**Rattus norvegicus Tmod3 Tropomodulin 3 [Q6AXW2]**

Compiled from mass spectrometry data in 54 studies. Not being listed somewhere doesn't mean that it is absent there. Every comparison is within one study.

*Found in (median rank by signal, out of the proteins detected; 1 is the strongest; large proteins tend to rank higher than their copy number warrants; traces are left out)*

bone marrow mesenchymal stromal cells; rank 690 of 7300 (1 study)
glomerulus; rank 650 of 6200 (1 study)
kidney tubules; rank 790 of 5900 (1 study)
biotube graft; rank 440 of 1600 (1 study)
NR8383 cells; rank 860 of 6000 (1 study)
lung; rank 1100 of 7600 (2 studies, 780 to 1500)
neurointermediate lobe of pituitary; rank 1200 of 7400 (2 studies, 1000 to 1300)
blood; rank 570 of 1400 (1 study)
kidney; rank 1200 of 5100 (3 studies, 1200 to 1400)
ependymal cells; rank 600 of 1100 (1 study)
heart primordium; rank 1600 of 7200 (1 study)
astrocytes; rank 1200 of 3700 (1 study)
submandibular gland; rank 1500 of 4700 (1 study)
skeletal muscle; rank 1300 of 3400 (1 study)
cardiomyocytes; rank 1500 of 4700 (2 studies, 1300 to 1800)
colon; rank 1000 of 1800 (1 study)
heart; rank 1700 of 4400 (5 studies, 1200 to 2500)
INS-1E cells; rank 2000 of 6300 (2 studies, 820 to 3300)
R28 cells; rank 1700 of 4200 (1 study)
PC12 cells; rank 1600 of 3700 (2 studies, 1600 to 1700)
Sertoli cells; rank 1900 of 4400 (1 study)
primitive heart tube; rank 2400 of 7100 (1 study)
cardiac fibroblasts; rank 1500 of 2800 (1 study)
testis; rank 2200 of 5600 (1 study)
liver; rank 1800 of 3600 (6 studies, 1600 to 2300)
INS-1 cells; rank 2200 of 5000 (1 study)
atrial cardiomyocytes; rank 2100 of 4400 (1 study)
ovary; rank 1600 of 2400 (1 study)
heart left ventricle; rank 2000 of 3300 (2 studies, 1900 to 2200)
frontal cortex; rank 2900 of 6700 (1 study)
nucleus accumbens; rank 2900 of 5900 (2 studies, 2700 to 3200)
RCS cells; rank 2300 of 3400 (1 study)
spinal cord; rank 3500 of 6700 (2 studies, 3200 to 3800)
cerebellar white matter; rank 3100 of 4900 (1 study)
cultured neuronal cells; rank 3500 of 6300 (1 study)
cerebellum molecular layer; rank 3400 of 5100 (1 study)
hippocampus; rank 4800 of 8500 (2 studies, 4600 to 5100)

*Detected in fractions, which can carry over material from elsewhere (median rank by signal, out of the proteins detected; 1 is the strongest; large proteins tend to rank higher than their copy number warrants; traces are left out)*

INS-1E cells, nucleus; rank 860 of 9300 (1 study)
liver, microsomes; rank 1500 of 5400 (1 study)
INS-1E cells, cytoplasm; rank 1800 of 6800 (1 study)

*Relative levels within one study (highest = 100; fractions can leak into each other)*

lung 100, kidney 66, skeletal muscle 49, testis 28
fractions of INS-1E cells: nucleus 100, cytoplasm 24, whole 11, membranes 4

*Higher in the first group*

NHE6 knockout vs wild type, in hippocampus of 8.5-month-old male rats: 1.3× (n=7)
Tbx18 transduction vs GFP transduction, in neonatal rat ventricular myocytes in culture: 2.1× (n=5)

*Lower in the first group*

7-day myotubes vs undifferentiated myoblasts, in membrane-enriched fraction of rat L6 myoblast cell line differentiated into myotubes: 1.5× (n=3)

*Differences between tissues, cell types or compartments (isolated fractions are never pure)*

cardiac fibroblasts vs cardiomyocytes, in Rattus norvegicus: 2.2× higher (n=3)
cytoplasm vs total lysate, in Rattus norvegicus INS-1E cells: 1.6× higher (n=3)
membrane fraction vs total lysate, in Rattus norvegicus INS-1E cells: 3.4× lower (n=3)
nucleus vs total lysate, in Rattus norvegicus INS-1E cells: 8.2× higher (n=3)
kidney vs liver, in Rattus norvegicus: 1.7× higher (n=3)
testis vs kidney, in Rattus norvegicus: 2.3× lower (n=4)